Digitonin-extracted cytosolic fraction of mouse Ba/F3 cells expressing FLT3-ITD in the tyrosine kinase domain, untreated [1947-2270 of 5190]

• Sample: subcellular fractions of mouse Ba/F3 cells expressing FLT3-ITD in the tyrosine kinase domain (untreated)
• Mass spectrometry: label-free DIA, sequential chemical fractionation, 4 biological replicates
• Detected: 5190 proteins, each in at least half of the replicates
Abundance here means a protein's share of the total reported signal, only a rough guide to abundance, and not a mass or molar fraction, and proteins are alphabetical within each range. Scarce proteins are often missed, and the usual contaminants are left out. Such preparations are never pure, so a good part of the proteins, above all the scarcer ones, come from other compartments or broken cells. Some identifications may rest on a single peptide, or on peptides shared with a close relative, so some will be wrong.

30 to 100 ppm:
• Aasdhppt – L-aminoadipate-semialdehyde dehydrogenase-phosphopantetheinyl transferase; usual location: cytoplasm and cytosol
• Abi1 – Abl interactor 1; usual location: cytoplasm and nucleus
• Adam10 – Disintegrin and metalloproteinase domain-containing protein 10; usual location: cell membrane and Golgi
• Agfg1 – Arf-GAP domain and FG repeat-containing protein 1; usual location: nucleus and cytoplasmic vesicle
• Ago2 – Protein argonaute-2; usual location: cytoplasm and p-body
• Ahcyl2 – Putative adenosylhomocysteinase 3; usual location: cytoplasm and microsome
• Akap13 – A-kinase anchor protein 13; usual location: cytoplasm and cytosol
• Aldh18a1 – Delta-1-pyrroline-5-carboxylate synthase; usual location: mitochondrion
• Aldh6a1 – Methylmalonate-semialdehyde/malonate-semialdehyde dehydrogenase [acylating], mitochondrial; usual location: mitochondrion
• Amdhd2 – N-acetylglucosamine-6-phosphate deacetylase
• Anapc5 – Anaphase-promoting complex subunit 5; usual location: nucleus and cytoplasm
• Arf4 – ADP-ribosylation factor 4; usual location: Golgi and membrane
• Arhgap6 – Rho GTPase-activating protein 6; usual location: cytoplasm
• Arhgef6 – Rho guanine nucleotide exchange factor 6; usual location: cell projection and lamellipodium
• Arih2 – E3 ubiquitin-protein ligase ARIH2; usual location: nucleus and cytoplasm
• Armc8 – Armadillo repeat-containing protein 8; usual location: nucleus and cytoplasm
• Arrb1 – Beta-arrestin-1; usual location: cytoplasm and nucleus
• Asb6 – Ankyrin repeat and SOCS box protein 6; usual location: cytoplasm
• Asph – Aspartyl/asparaginyl beta-hydroxylase; usual location: endoplasmic reticulum and sarcoplasmic reticulum membrane
• Atp6v1c1 – V-type proton ATPase subunit C 1; usual location: cytoplasmic vesicle and secretory vesicle
• Atp6v1d – V-type proton ATPase subunit D; usual location: membrane and cytoplasmic vesicle
• Atp6v1g1 – V-type proton ATPase subunit G 1; usual location: apical cell membrane
• Atr – Serine/threonine-protein kinase ATR; usual location: nucleus and chromosome
• Atxn2 – Ataxin-2; usual location: cytoplasm
• Bicd2 – Protein bicaudal D homolog 2; usual location: Golgi and cytoplasm
• Bloc1s5 – Biogenesis of lysosome-related organelles complex 1 subunit 5
• Brcc3 – Lys-63-specific deubiquitinase BRCC36; usual location: nucleus and cytoplasm
• Brd1 – Bromodomain-containing protein 1; usual location: nucleus and chromosome
• Btf3l4 – Transcription factor BTF3 homolog 4
• Card9 – Caspase recruitment domain-containing protein 9; usual location: cytoplasm
• Cc2d1b – Coiled-coil and C2 domain-containing protein 1B; usual location: nucleus
• Ccdc12 – Coiled-coil domain-containing protein 12
• Ccdc71 – Coiled-coil domain-containing protein 71
• Ccdc85c – Coiled-coil domain-containing protein 85C; usual location: cell junction and tight junction
• Ccdc91 – Coiled-coil domain-containing protein 91; usual location: membrane and Golgi
• Ccny – Cyclin-Y; usual location: cell membrane
• Cd2ap – CD2-associated protein; usual location: cytoplasm and cytoskeleton
• Cd2bp2 – CD2 antigen cytoplasmic tail-binding protein 2; usual location: cytoplasm and nucleus
• Cdc16 – Cell division cycle protein 16 homolog
• Cdc23 – Cell division cycle protein 23 homolog
• Cdc26 – Anaphase-promoting complex subunit CDC26; usual location: nucleus
• Chaf1a – Chromatin assembly factor 1 subunit A; usual location: nucleus
• Chkb – Choline/ethanolamine kinase
• Chmp2a – Charged multivesicular body protein 2a; usual location: late endosome membrane and cytoplasm
• Chtf18 – Chromosome transmission fidelity protein 18 homolog; usual location: nucleus
• Ciao3 – Cytosolic iron-sulfur assembly component 3
• Cltb – Clathrin light chain B; usual location: cytoplasmic vesicle membrane and membrane
• Cnot2 – CCR4-NOT transcription complex subunit 2; usual location: cytoplasm and nucleus
• Cnpy3 – Protein canopy homolog 3; usual location: endoplasmic reticulum
• Cog5 – Conserved oligomeric Golgi complex subunit 5; usual location: cytoplasm and cytosol
• Commd9 – COMM domain-containing protein 9; usual location: nucleus and cytoplasmic vesicle
• Cpsf1 – Cleavage and polyadenylation specificity factor subunit 1; usual location: nucleus and nucleoplasm
• Cpsf7 – Cleavage and polyadenylation specificity factor subunit 7; usual location: nucleus and cytoplasm
• Ctbp2 – C-terminal-binding protein 2; usual location: nucleus and synapse
• Ctps2 – CTP synthase 2
• Ctr9 – RNA polymerase-associated protein CTR9 homolog; usual location: nucleus
• Cyfip1 – Cytoplasmic FMR1-interacting protein 1; usual location: cytoplasm and perinuclear region
• Dap – Death-associated protein 1
• Dcaf1 – DDB1- and CUL4-associated factor 1; usual location: cytoplasm and nucleus
• Dcaf7 – DDB1- and CUL4-associated factor 7; usual location: cytoplasm and nucleus
• Dck – Deoxycytidine kinase; usual location: nucleus
• Dcp1a – mRNA-decapping enzyme 1A; usual location: cytoplasm and p-body
• Dctn3 – Dynactin subunit 3; usual location: cytoplasm and cytoskeleton
• Dcun1d1 – DCN1-like protein 1; usual location: nucleus and cytoplasm
• Ddhd2 – Triacylglycerol hydrolase DDHD2; usual location: cytoplasm and cytosol
• Ddx18 – ATP-dependent RNA helicase DDX18; usual location: nucleus and nucleolus
• Ddx20 – Probable ATP-dependent RNA helicase DDX20; usual location: cytoplasm and nucleus
• Ddx24 – ATP-dependent RNA helicase DDX24; usual location: cytoplasm and nucleus
• Dlg1 – Disks large homolog 1; usual location: cell membrane and basolateral cell membrane
• Dlgap5 – Disks large-associated protein 5; usual location: nucleus and cytoplasm
• Dna2 – DNA replication ATP-dependent helicase/nuclease DNA2; usual location: nucleus and mitochondrion
• Dnajc21 – DnaJ homolog subfamily C member 21; usual location: cytoplasm and nucleus
• Dnajc9 – DnaJ homolog subfamily C member 9; usual location: nucleus and cytoplasm
• Dnmt3a – DNA (cytosine-5)-methyltransferase 3A; usual location: nucleus and chromosome
• Dpcd – Protein DPCD
• Dpp9 – Dipeptidyl peptidase 9; usual location: cytoplasm and cytosol
• Dus1l – tRNA-dihydrouridine(16/17) synthase [NAD(P)(+)]-like; usual location: cytoplasm and nucleus
• Dusp3 – Dual specificity protein phosphatase 3; usual location: nucleus and cytoplasm
• Dvl2 – Segment polarity protein dishevelled homolog DVL-2; usual location: cell membrane and cytoplasm
• Eef2k – Eukaryotic elongation factor 2 kinase
• Enah – Protein enabled homolog; usual location: cytoplasm and cytoskeleton
• Epdr1 – Mammalian ependymin-related protein 1; usual location: lysosome and secreted
• Eps15l1 – Epidermal growth factor receptor substrate 15-like 1; usual location: cell membrane and nucleus
• Erc1 – ELKS/Rab6-interacting/CAST family member 1; usual location: cytoplasm and cytoskeleton
• Fhl3 – Four and a half LIM domains protein 3; usual location: nucleus and cytoplasm
• Flad1 – FAD synthase; usual location: cytoplasm
• Fryl
• Fto – Alpha-ketoglutarate-dependent dioxygenase FTO; usual location: nucleus and cytoplasm
• Fuca1 – Tissue alpha-L-fucosidase; usual location: lysosome
• Fuca2 – Plasma alpha-L-fucosidase; usual location: secreted
• Gabarapl1 – Gamma-aminobutyric acid receptor-associated protein-like 1; usual location: cytoplasmic vesicle and autophagosome
• Gabpa – GA-binding protein alpha chain; usual location: nucleus
• Gatad2b – Transcriptional repressor p66-beta; usual location: nucleus and chromosome
• Gemin6 – Gem-associated protein 6; usual location: nucleus and nucleoplasm
• Gid4 – Glucose-induced degradation protein 4 homolog
• Gigyf2 – GRB10-interacting GYF protein 2
• Gins4 – DNA replication complex GINS protein SLD5; usual location: nucleus and chromosome
• Gmds – GDP-mannose 4,6 dehydratase
• Gmpr – GMP reductase 1
• Gne – Bifunctional UDP-N-acetylglucosamine 2-epimerase/N-acetylmannosamine kinase; usual location: cytoplasm and cytosol
• Gnl3 – Guanine nucleotide-binding protein-like 3; usual location: nucleus and nucleolus
• Gnpnat1 – Glucosamine 6-phosphate N-acetyltransferase; usual location: Golgi and endosome membrane
• Gorasp2 – Golgi reassembly-stacking protein 2; usual location: Golgi and endoplasmic reticulum
• Gpatch4 – G patch domain-containing protein 4
• Gpkow – G-patch domain and KOW motifs-containing protein; usual location: nucleus
• Gpn1 – GPN-loop GTPase 1; usual location: cytoplasm and nucleus
• Gpn3 – GPN-loop GTPase 3
• Gsk3a – Glycogen synthase kinase-3 alpha
• Gtf2a1 – Transcription initiation factor IIA subunit 1; usual location: nucleus
• Haus2 – HAUS augmin-like complex subunit 2; usual location: cytoplasm and cytoskeleton
• Haus6
• Heatr5b – HEAT repeat-containing protein 5B; usual location: cytoplasm and perinuclear region
• Hirip3 – HIRA-interacting protein 3; usual location: nucleus
• Hlcs – Biotin--protein ligase; usual location: cytoplasm and mitochondrion
• Hmgn5 – High mobility group nucleosome-binding domain-containing protein 5; usual location: nucleus
• Hook3 – Protein Hook homolog 3; usual location: cytoplasm and cytoskeleton
• Hpf1 – Histone PARylation factor 1; usual location: chromosome and nucleus
• Htatsf1 – 17S U2 SnRNP complex component HTATSF1; usual location: nucleus and chromosome
• Htra2 – Serine protease HTRA2, mitochondrial; usual location: mitochondrion
• Hyi – Putative hydroxypyruvate isomerase
• Iap
• Iars2 – Isoleucine--tRNA ligase, mitochondrial; usual location: mitochondrion
• Ifitm1 – Interferon-induced transmembrane protein 1; usual location: cell membrane and lysosome
• Ilkap – Integrin-linked kinase-associated serine/threonine phosphatase 2C; usual location: cytoplasm
• Imp3 – U3 small nucleolar ribonucleoprotein protein IMP3; usual location: nucleus and nucleolus
• Inf2 – Inverted formin-2; usual location: cytoplasm and perinuclear region
• Ino80d – INO80 complex subunit D; usual location: nucleus
• Ints9 – Integrator complex subunit 9; usual location: nucleus and cytoplasm
• Iws1 – Protein IWS1 homolog; usual location: nucleus
• Kcmf1 – E3 ubiquitin-protein ligase KCMF1; usual location: cytoplasm and late endosome
• Kdm3b – Lysine-specific demethylase 3B; usual location: nucleus
• Kdm8 – Bifunctional peptidase and arginyl-hydroxylase JMJD5; usual location: nucleus and chromosome
• Khdrbs1 – KH domain-containing, RNA-binding, signal transduction-associated protein 1; usual location: nucleus and cytoplasm
• Kif1c – Kinesin-like protein KIF1C; usual location: cytoplasm and cytoskeleton
• Kif2a – Kinesin-like protein KIF2A; usual location: cytoplasm and cytoskeleton
• Klc4 – Kinesin light chain 4; usual location: cytoplasm and cytoskeleton
• Kpna4 – Importin subunit alpha-3; usual location: cytoplasm and nucleus
• Lcp2 – Lymphocyte cytosolic protein 2; usual location: cytoplasm
• Lima1 – LIM domain and actin-binding protein 1; usual location: cytoplasm and cell junction
• Limk2 – LIM domain kinase 2; usual location: cytoplasm and cytoskeleton
• Lrba – Lipopolysaccharide-responsive and beige-like anchor protein; usual location: cell membrane and endoplasmic reticulum
• Lrrc40 – Leucine-rich repeat-containing protein 40
• Lxn – Latexin; usual location: cytoplasm
• Lyn – Tyrosine-protein kinase Lyn; usual location: cell membrane and nucleus
• Man2c1 – Alpha-mannosidase 2C1; usual location: cytoplasm
• Map2k3 – Dual specificity mitogen-activated protein kinase kinase 3
• Map4 – Microtubule-associated protein 4; usual location: cytoplasm and cytoskeleton
• Mapkbp1 – Mitogen-activated protein kinase-binding protein 1; usual location: cytoplasm and nucleus
• Mar-05
• Mblac1 – Metallo-beta-lactamase domain-containing protein 1; usual location: cytoplasm and cytosol
• Mbnl3 – Muscleblind-like protein 3; usual location: nucleus and cytoplasm
• Me2 – NAD-dependent malic enzyme, mitochondrial; usual location: mitochondrion
• Med15 – Mediator of RNA polymerase II transcription subunit 15; usual location: cytoplasm and nucleus
• Mettl16 – RNA N(6)-adenosine-methyltransferase METTL16; usual location: nucleus and cytoplasm
• Mettl26 – Methyltransferase-like 26
• Mnat1 – CDK-activating kinase assembly factor MAT1; usual location: nucleus
• Mphosph6 – M-phase phosphoprotein 6; usual location: nucleus and nucleolus
• Mpi – Mannose-6-phosphate isomerase; usual location: cytoplasm
• Mtrr – Methionine synthase reductase; usual location: cytoplasm
• Mvk – Mevalonate kinase; usual location: cytoplasm and peroxisome
• Myo18a – Unconventional myosin-XVIIIa; usual location: Golgi and cytoplasm
• Myo1g – Unconventional myosin-Ig; usual location: cell membrane and cell projection
• N4bp1 – NEDD4-binding protein 1; usual location: cytoplasm and cytosol
• Naa35 – N-alpha-acetyltransferase 35, NatC auxiliary subunit; usual location: cytoplasm
• Naaa – N-acylethanolamine-hydrolyzing acid amidase; usual location: lysosome and membrane
• Nanp – N-acylneuraminate-9-phosphatase
• Napa – Alpha-soluble NSF attachment protein; usual location: cell membrane
• Nat10 – RNA cytidine acetyltransferase; usual location: nucleus and nucleolus
• Ncor2 – Nuclear receptor corepressor 2; usual location: nucleus
• Necap1 – Adaptin ear-binding coat-associated protein 1; usual location: cytoplasmic vesicle and clathrin-coated vesicle membrane
• Nek6 – Serine/threonine-protein kinase Nek6; usual location: cytoplasm and nucleus
• Nek9 – Serine/threonine-protein kinase Nek9; usual location: cytoplasm and nucleus
• Nemf – Ribosome quality control complex subunit NEMF; usual location: cytoplasm and cytosol
• Nfatc2ip – NFATC2-interacting protein; usual location: nucleus and cytoplasm
• Ngly1 – Peptide-N(4)-(N-acetyl-beta-glucosaminyl)asparagine amidase; usual location: cytoplasm
• Nkiras2 – NF-kappa-B inhibitor-interacting Ras-like protein 2; usual location: cytoplasm
• Nqo1 – NAD(P)H dehydrogenase [quinone] 1; usual location: cytoplasm and cytosol
• Ntan1 – Protein N-terminal asparagine amidohydrolase; usual location: cytoplasm
• Numb – Protein numb homolog; usual location: cell membrane and endosome membrane
• Nup153 – Nuclear pore complex protein Nup153; usual location: nucleus and nuclear pore complex
• Nup58 – Nucleoporin p58/p45; usual location: nucleus and nuclear pore complex
• Nusap1 – Nucleolar and spindle-associated protein 1; usual location: cytoplasm and nucleus
• Otulin – Ubiquitin thioesterase otulin; usual location: cytoplasm
• Ovca2 – Esterase OVCA2
• Pafah2 – Platelet-activating factor acetylhydrolase 2, cytoplasmic; usual location: cytoplasm and membrane
• Paip2 – Polyadenylate-binding protein-interacting protein 2; usual location: cytoplasm
• Palm – Paralemmin-1; usual location: cell membrane and cell projection
• Parn – Poly(A)-specific ribonuclease PARN; usual location: nucleus and cytoplasm
• Pcif1 – mRNA (2'-O-methyladenosine-N(6)-)-methyltransferase; usual location: nucleus
• Pcyt1a – Choline-phosphate cytidylyltransferase A; usual location: cytoplasm and cytosol
• Pdcd2 – Programmed cell death protein 2; usual location: nucleus
• Pdlim7 – PDZ and LIM domain protein 7; usual location: cytoplasm and cytoskeleton
• Pelp1 – Proline-, glutamic acid- and leucine-rich protein 1; usual location: nucleus and nucleolus
• Pfkfb3
• Pgm2l1 – Glucose 1,6-bisphosphate synthase; usual location: cytoplasm and cytosol
• Phf5a – PHD finger-like domain-containing protein 5A; usual location: nucleus
• Phf6 – PHD finger protein 6; usual location: nucleus and nucleolus
• Pik3ap1 – Phosphoinositide 3-kinase adapter protein 1; usual location: cytoplasm and cell membrane
• Pik3cg – Phosphatidylinositol 4,5-bisphosphate 3-kinase catalytic subunit gamma isoform; usual location: cytoplasm and cell membrane
• Plekha5
• Plod3 – Multifunctional procollagen lysine hydroxylase and glycosyltransferase LH3; usual location: rough endoplasmic reticulum and endoplasmic reticulum
• Plrg1 – Pleiotropic regulator 1; usual location: nucleus
• Plscr1 – Phospholipid scramblase 1; usual location: cell membrane and nucleus
• Poldip3 – Polymerase delta-interacting protein 3; usual location: nucleus and cytoplasm
• Polr1b – DNA-directed RNA polymerase I subunit RPA2; usual location: nucleus and nucleolus
• Polr1d – DNA-directed RNA polymerases I and III subunit RPAC2; usual location: nucleus and nucleolus
• Polr1e – DNA-directed RNA polymerase I subunit RPA49; usual location: nucleus and nucleolus
• Polr2j – DNA-directed RNA polymerase II subunit RPB11; usual location: nucleus
• Ppcs – Phosphopantothenate--cysteine ligase
• Ppil2 – RING-type E3 ubiquitin-protein ligase PPIL2; usual location: nucleus
• Ppil4 – Peptidyl-prolyl cis-trans isomerase-like 4; usual location: nucleus
• Ppm1b – Protein phosphatase 1B; usual location: cytoplasm and cytosol
• Ppp1cc – Serine/threonine-protein phosphatase PP1-gamma catalytic subunit; usual location: cytoplasm and nucleus
• Ppp1r12a – Protein phosphatase 1 regulatory subunit 12A; usual location: cytoplasm and cytoskeleton
• Ppp2r5a – Serine/threonine-protein phosphatase 2A 56 kDa regulatory subunit alpha isoform; usual location: cytoplasm and nucleus
• Prcc
• Prg2 – Bone marrow proteoglycan; usual location: secreted
• Prim2 – DNA primase large subunit
• Prkca – Protein kinase C alpha type; usual location: cytoplasm and cell membrane
• Prpf3 – U4/U6 small nuclear ribonucleoprotein Prp3; usual location: nucleus
• Prune1 – Exopolyphosphatase PRUNE1; usual location: cytoplasm and nucleus
• Psmb10 – Proteasome subunit beta type-10; usual location: cytoplasm and nucleus
• Psme4 – Proteasome activator complex subunit 4; usual location: cytoplasm and cytosol
• Pter – N-acetyltaurine hydrolase; usual location: cytoplasm and cytosol
• Ptrhd1 – Putative peptidyl-tRNA hydrolase PTRHD1
• Qki – KH domain-containing RNA-binding protein QKI; usual location: cytoplasm and nucleus
• R3hdm1
• Rab1b – Ras-related protein Rab-1B; usual location: cytoplasm and membrane
• Rab2a – Ras-related protein Rab-2A; usual location: endoplasmic reticulum and melanosome
• Rab5a – Ras-related protein Rab-5A; usual location: cell membrane and early endosome membrane
• Rabl3 – Rab-like protein 3
• Rad50 – DNA repair protein RAD50; usual location: nucleus and chromosome
• Ranbp9 – Ran-binding protein 9; usual location: cytoplasm and cell membrane
• Rangrf – Ran guanine nucleotide release factor; usual location: nucleus and cytoplasm
• Rasgrp2 – RAS guanyl-releasing protein 2; usual location: cytoplasm and cytosol
• Rbbp9 – Serine hydrolase RBBP9
• Rbm22 – Pre-mRNA-splicing factor RBM22; usual location: nucleus and cytoplasm
• Rbm28 – RNA-binding protein 28; usual location: nucleus and nucleolus
• Rbms1 – RNA-binding motif, single-stranded-interacting protein 1; usual location: nucleus
• Rbx1 – E3 ubiquitin-protein ligase RBX1; usual location: cytoplasm and nucleus
• Rex1bd – Required for excision 1-B domain-containing protein
• Rfc3 – Replication factor C subunit 3; usual location: nucleus
• Rin3 – Ras and Rab interactor 3; usual location: cytoplasm and cytoplasmic vesicle
• Riox2 – Ribosomal oxygenase 2; usual location: nucleus and nucleolus
• Rnf130 – E3 ubiquitin-protein ligase RNF130; usual location: membrane and cytoplasm
• Rnf213 – E3 ubiquitin-protein ligase RNF213; usual location: cytoplasm and cytosol
• Rnf219
• Rnf40 – E3 ubiquitin-protein ligase BRE1B; usual location: nucleus
• Rps6ka4 – Ribosomal protein S6 kinase alpha-4; usual location: nucleus
• Rpusd2 – Pseudouridylate synthase RPUSD2
• Rrp12 – RRP12-like protein; usual location: nucleus and nucleolus
• Rsbn1l
• Rtf1 – RNA polymerase-associated protein RTF1 homolog; usual location: nucleus and nucleoplasm
• Rwdd4 – RWD domain-containing protein 4
• Sbno1 – Protein strawberry notch homolog 1; usual location: nucleus
• Scfd2 – Sec1 family domain-containing protein 2
• Scyl1 – N-terminal kinase-like protein; usual location: cytoplasm and cytoskeleton
• Sdad1 – Protein SDA1 homolog; usual location: nucleus and nucleolus
• Sf3b6 – Splicing factor 3B subunit 6; usual location: nucleus
• Sh3glb2 – Endophilin-B2; usual location: cytoplasm
• Shc1 – SHC-transforming protein 1; usual location: cytoplasm and cell junction
• Shq1 – Protein SHQ1 homolog; usual location: cytoplasm and cytosol
• Ska3 – SKA complex subunit 3; usual location: cytoplasm and cytoskeleton
• Snrpa – U1 small nuclear ribonucleoprotein A; usual location: nucleus
• Son – Protein SON; usual location: nucleus
• Sorbs1 – Sorbin and SH3 domain-containing protein 1; usual location: cell junction and adherens junction
• Spag9 – C-Jun-amino-terminal kinase-interacting protein 4; usual location: cytoplasm and perinuclear region
• Spc25 – Kinetochore protein Spc25; usual location: nucleus and chromosome
• Spn – Leukosialin; usual location: membrane and cell projection
• Spp1 – Osteopontin; usual location: secreted
• Srp19 – Signal recognition particle 19 kDa protein; usual location: cytoplasm and nucleus
• Stam2 – Signal transducing adapter molecule 2; usual location: cytoplasm and early endosome membrane
• Stard4 – StAR-related lipid transfer protein 4
• Stat6 – Signal transducer and transcription activator 6; usual location: cytoplasm and nucleus
• Stk24 – Serine/threonine-protein kinase 24; usual location: cytoplasm and nucleus
• Strn – Striatin; usual location: cytoplasm and membrane
• Sumf2 – Inactive C-alpha-formylglycine-generating enzyme 2; usual location: endoplasmic reticulum
• Sumo2 – Small ubiquitin-related modifier 2; usual location: nucleus and pml body
• Surf2 – Surfeit locus protein 2
• Syf2 – Pre-mRNA-splicing factor SYF2; usual location: nucleus
• Szrd1 – SUZ RNA-binding domain-containing
• Taf6l – TAF6-like RNA polymerase II p300/CBP-associated factor-associated factor 65 kDa subunit 6L; usual location: nucleus
• Tarbp1 – tRNA (guanosine(18)-2'-O)-methyltransferase TARBP1
• Tatdn1 – Deoxyribonuclease TATDN1; usual location: nucleus
• Tbce – Tubulin-specific chaperone E; usual location: cytoplasm and cytoskeleton
• Tbcel – Tubulin-specific chaperone cofactor E-like protein; usual location: cytoplasm and cytoskeleton
• Tbl3 – Transducin beta-like protein 3; usual location: nucleus and nucleolus
• Tcof1 – Treacle protein; usual location: nucleus and nucleolus
• Tec – Tyrosine-protein kinase Tec; usual location: cytoplasm and cell membrane
• Telo2 – Telomere length regulation protein TEL2 homolog; usual location: cytoplasm and membrane
• Timeless – Protein timeless homolog; usual location: nucleus and chromosome
• Tln2 – Talin-2; usual location: cytoplasm and cell junction
• Tmc5 – Transmembrane channel-like protein 5; usual location: membrane
• Tpm4 – Tropomyosin alpha-4 chain; usual location: cytoplasm and cytoskeleton
• Trappc4 – Trafficking protein particle complex subunit 4; usual location: postsynaptic cell membrane and Golgi
• Trim16 – Tripartite motif-containing protein 16; usual location: cytoplasm
• Trim33 – E3 ubiquitin-protein ligase TRIM33; usual location: nucleus
• Ttc33 – Tetratricopeptide repeat protein 33
• Ttc4 – Tetratricopeptide repeat protein 4; usual location: nucleus and nucleoplasm
• Tubgcp2 – Gamma-tubulin complex component 2; usual location: cytoplasm and cytoskeleton
• Tut1 – Speckle targeted PIP5K1A-regulated poly(A) polymerase; usual location: nucleus and nucleolus
• Twistnb
• Uap1 – UDP-N-acetylhexosamine pyrophosphorylase; usual location: cytoplasm and cytosol
• Ube4a – Ubiquitin conjugation factor E4 A; usual location: cytoplasm
• Ubr1 – E3 ubiquitin-protein ligase UBR1; usual location: cytoplasm and cytosol
• Ubr5 – E3 ubiquitin-protein ligase UBR5; usual location: nucleus and cytoplasm
• Uck1 – Uridine-cytidine kinase 1
• Ufsp2 – Ufm1-specific protease 2; usual location: endoplasmic reticulum and cytoplasm
• Uhrf1bp1l
• Unc119b – Protein unc-119 homolog B; usual location: cell projection and cilium
• Usp25 – Ubiquitin carboxyl-terminal hydrolase 25; usual location: cytoplasm and nucleus
• Usp34 – Ubiquitin carboxyl-terminal hydrolase 34
• Vps13c – Intermembrane lipid transfer protein VPS13C; usual location: mitochondrion and lipid droplet
• Wapl – Wings apart-like protein homolog; usual location: nucleus and chromosome
• Wdr18 – WD repeat-containing protein 18; usual location: nucleus and nucleolus
• Wdr4 – tRNA (guanine-N(7)-)-methyltransferase non-catalytic subunit WDR4; usual location: nucleus and chromosome
• Xpa – DNA repair protein complementing XP-A cells homolog; usual location: nucleus
• Xpo7 – Exportin-7; usual location: cytoplasm and nucleus
• Xrn1 – 5'-3' exoribonuclease 1; usual location: cytoplasm
• Ythdf2 – YTH domain-containing family protein 2; usual location: cytoplasm and cytosol
• Znf330 – Zinc finger protein 330; usual location: nucleus and nucleolus
• Znf622 – Cytoplasmic 60S subunit biogenesis factor ZNF622; usual location: cytoplasm and nucleus
• Zw10 – Centromere/kinetochore protein zw10 homolog; usual location: cytoplasm and endoplasmic reticulum
• Zzef1 – Zinc finger ZZ-type and EF-hand domain-containing protein 1